# RHTO_06137 (SCP160 protein), Rhodotorula toruloides

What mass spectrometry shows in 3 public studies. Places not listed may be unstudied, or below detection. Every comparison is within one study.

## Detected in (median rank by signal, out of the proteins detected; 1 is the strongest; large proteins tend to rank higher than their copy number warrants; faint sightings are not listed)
- cultured cells: no. 760 of 2800 (3 studies, 340 to 850)

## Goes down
- 120 h stationary phase vs 48 h exponential phase — Rhodotorula toruloides cells grown on xylose in batch bioreactors — 1.7-fold (n=3)
- 168 h late stationary phase vs 48 h exponential phase — Rhodotorula toruloides cells grown on xylose in batch bioreactors — 1.9-fold (n=3)